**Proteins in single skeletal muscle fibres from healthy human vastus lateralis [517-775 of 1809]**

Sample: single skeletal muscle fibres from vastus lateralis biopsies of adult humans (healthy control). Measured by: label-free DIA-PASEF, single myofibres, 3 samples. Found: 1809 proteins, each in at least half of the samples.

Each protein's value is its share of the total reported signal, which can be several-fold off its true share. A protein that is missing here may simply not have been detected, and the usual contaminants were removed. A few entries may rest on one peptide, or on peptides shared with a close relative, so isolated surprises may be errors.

gene	accession	share (%)
COQ7	Q99807	0.016
NDRG2	Q9UN36	0.016
ENO2	P09104	0.016
PSMD4	P55036	0.016
GOT1	P17174	0.016
NDUFAF2	Q8N183	0.016
RPL22	P35268	0.016
PFDN4	Q9NQP4	0.016
MYH14	Q7Z406	0.016
CALU	O43852	0.016
RACK1	P63244	0.016
PRRC2A	P48634	0.016
PLGRKT	Q9HBL7	0.016
RPS11	P62280	0.016
NDUFB11	Q9NX14	0.016
CANX	P27824	0.016
DIABLO	Q9NR28	0.016
RPL14	P50914	0.016
PEBP1	P30086	0.016
AK1	P00568	0.016
TMEM205	Q6UW68	0.016
SSR1	P43307	0.016
TFB2M	Q9H5Q4	0.016
NCL	P19338	0.015
RAN	P62826	0.015
DBI	P07108	0.015
CDK5	Q00535	0.015
SARS2	Q9NP81	0.015
EARS2	Q5JPH6	0.015
PSMD2	Q13200	0.015
RPL7A	P62424	0.015
LACTB	P83111	0.015
PGK1	P00558	0.015
CDH13	P55290	0.015
RALA	P11233	0.015
IMPDH2	P12268	0.015
FIS1	Q9Y3D6	0.015
RPL8	P62917	0.015
GPI	P06744	0.015
DGLUCY	Q7Z3D6	0.015
CUL4A	Q13619	0.015
H6PD	O95479	0.015
MCM2	P49736	0.015
MT-ND5	P03915	0.015
RPL9	P32969	0.015
RAC1	P63000	0.015
RTN3	O95197	0.015
HNRNPDL	O14979	0.015
PSMB4	P28070	0.015
RPS7	P62081	0.015
PLIN3	O60664	0.015
TMEM11	P17152	0.015
PRKACA	P17612	0.015
MRPL58	Q14197	0.015
YBX3	P16989	0.015
TPP1	O14773	0.015
PTGES2	Q9H7Z7	0.015
JSRP1	Q96MG2	0.015
MSN	P26038	0.015
G3BP2	Q9UN86	0.015
RPL5	P46777	0.015
CPA3	P15088	0.015
STAC3	Q96MF2	0.015
RPSA	P08865	0.014
COL15A1	P39059	0.014
GNAI2	P04899	0.014
RPS20	P60866	0.014
DDB1	Q16531	0.014
DMAC1	Q96GE9	0.014
CCT6A	P40227	0.014
GBE1	Q04446	0.014
CCT8	P50990	0.014
NDUFA7	O95182	0.014
RPL13	P26373	0.014
NUTF2	P61970	0.014
YWHAB	P31946	0.014
CD36	P16671	0.014
TXLNB	Q8N3L3	0.014
PRKAR2A	P13861	0.014
RPL35	P42766	0.014
CALR	P27797	0.014
TMEM43	Q9BTV4	0.014
HNRNPA1	P09651	0.014
ACOT2	P49753	0.014
FABP4	P15090	0.014
KIF1C	O43896	0.014
CAVIN1	Q6NZI2	0.014
RPS25	P62851	0.014
DPYSL3	Q14195	0.014
RPS21	P63220	0.014
SPTB	P11277	0.014
NEU3	Q9UQ49	0.014
LMCD1	Q9NZU5	0.014
PDLIM1	O00151	0.014
HSP90B1	P14625	0.014
HARS1	P12081	0.014
IFT70B	Q8N4P2	0.014
PRR33	A8MZF0	0.014
OCIAD1	Q9NX40	0.014
PRPF6	O94906	0.013
CSTB	P04080	0.013
RPLP0	P05388	0.013
RPL18A	Q02543	0.013
COPS3	Q9UNS2	0.013
DSTN	P60981	0.013
STIP1	P31948	0.013
XIRP2	A4UGR9	0.013
ATP5MJ	P56378	0.013
EEF1B2	P24534	0.013
PPIA	P62937	0.013
SEL1L3	Q68CR1	0.013
SURF4	O15260	0.013
FILIP1L	Q4L180	0.013
IGKV3-20	P01619	0.013
EEF1A1	P68104	0.013
RPL15	P61313	0.013
USP9X	Q93008	0.013
ADSL	P30566	0.013
ITGB1	P05556	0.013
RPS4X	P62701	0.013
MYOCD	Q8IZQ8	0.013
CAND2	O75155	0.013
PSMB2	P49721	0.013
CSDE1	O75534	0.013
MTHFD1	P11586	0.013
NPEPPS	P55786	0.013
JCHAIN	P01591	0.013
ACTR1A	P61163	0.013
PRKCSH	P14314	0.013
JPH2	Q9BR39	0.013
SYMPK	Q92797	0.013
SPEG	Q15772	0.013
MICOS13	Q5XKP0	0.012
FGG	P02679	0.012
HACD1	B0YJ81	0.012
CPT2	P23786	0.012
IDE	P14735	0.012
FLNB	O75369	0.012
FITM1	A5D6W6	0.012
HECTD3	Q5T447	0.012
CAPN3	P20807	0.012
PRKAR1A	P10644	0.012
RTCB	Q9Y3I0	0.012
RAB11B	Q15907	0.012
PHKA1	P46020	0.012
EIF5A	P63241	0.012
DCXR	Q7Z4W1	0.012
MLEC	Q14165	0.012
DAG1	Q14118	0.012
GATAD2B	Q8WXI9	0.012
DNPEP	Q9ULA0	0.012
KPNB1	Q14974	0.012
KSR2	Q6VAB6	0.012
TUBA8	Q9NY65	0.012
DNASE2B	Q8WZ79	0.012
SERPINB1	P30740	0.012
CLU	P10909	0.012
HBG1	P69891	0.012
PSMD1	Q99460	0.012
TRIP10	Q15642	0.012
ASAH1	Q13510	0.012
EIF3C	Q99613	0.012
NME2	P22392	0.012
CAPG	P40121	0.012
PPP2R1A	P30153	0.012
IARS2	Q9NSE4	0.012
PGAM2	P15259	0.012
CLTC	Q00610	0.012
RAB10	P61026	0.012
HSD17B8	Q92506	0.012
CLTB	P09497	0.012
TCP1	P17987	0.012
CKB	P12277	0.012
PRPS1	P60891	0.012
OPA1	O60313	0.012
AOC3	Q16853	0.012
PCCB	P05166	0.012
CORO6	Q6QEF8	0.012
PREB	Q9HCU5	0.012
S100A6	P06703	0.012
COA3	Q9Y2R0	0.012
RAB5B	P61020	0.012
SLC25A6	P12236	0.012
DNAJB4	Q9UDY4	0.012
RPS29	P62273	0.012
CACNG1	Q06432	0.011
PPP2R2A	P63151	0.011
SUPV3L1	Q8IYB8	0.011
MVP	Q14764	0.011
LDHB	P07195	0.011
MRPL12	P52815	0.011
S100A10	P60903	0.011
SERPINA3	P01011	0.011
RPS12	P25398	0.011
IPO5	O00410	0.011
CSNK2B	P67870	0.011
PITHD1	Q9GZP4	0.011
COX6B1	P14854	0.011
SLC27A1	Q6PCB7	0.011
RPL31	P62899	0.011
MACROD1	Q9BQ69	0.011
PDIA6	Q15084	0.011
COPS8	Q99627	0.011
ATAD1	Q8NBU5	0.011
ART3	Q13508	0.011
PSMC2	P35998	0.011
ECHS1	P30084	0.011
SYNJ2BP	P57105	0.011
RPN1	P04843	0.011
FGA	P02671	0.011
RPL24	P83731	0.011
PSMD11	O00231	0.011
CHP1	Q99653	0.011
PSMA2	P25787	0.011
PGAM1	P18669	0.011
ACBD3	Q9H3P7	0.011
ALDH1A1	P00352	0.011
LSS	P48449	0.011
CCT3	P49368	0.011
AHCY	P23526	0.011
PSMD8	P48556	0.011
NID2	Q14112	0.011
ATAD3A	Q9NVI7	0.011
CYCS	P99999	0.011
TRDN	Q13061	0.011
HNRNPK	P61978	0.011
THEM6	Q8WUY1	0.011
GDI2	P50395	0.011
SELENBP1	Q13228	0.011
ALDH5A1	P51649	0.011
PPP1R9B	Q96SB3	0.011
HLA-DRB1	P01911	0.01
CUL5	Q93034	0.01
SET	Q01105	0.01
TOLLIP	Q9H0E2	0.01
NSF	P46459	0.01
ALDH1L1	O75891	0.01
COL1A2	P08123	0.01
LNPK	Q9C0E8	0.01
BCAP31	P51572	0.01
YWHAH	Q04917	0.01
S100A11	P31949	0.01
DCTN1	Q14203	0.01
PNP	P00491	0.01
SERPINB6	P35237	0.01
GHITM	Q9H3K2	0.01
HNRNPC	P07910	0.01
EMD	P50402	0.01
GSTO1	P78417	0.01
PSMD3	O43242	0.01
RPS14	P62263	0.01
MACROH2A1	O75367	0.01
SDHC	Q99643	0.01
JPH1	Q9HDC5	0.01
PSMC3	P17980	0.01
FXR1	P51114	0.01
APOA4	P06727	0.01
CST3	P01034	0.01
USO1	O60763	0.01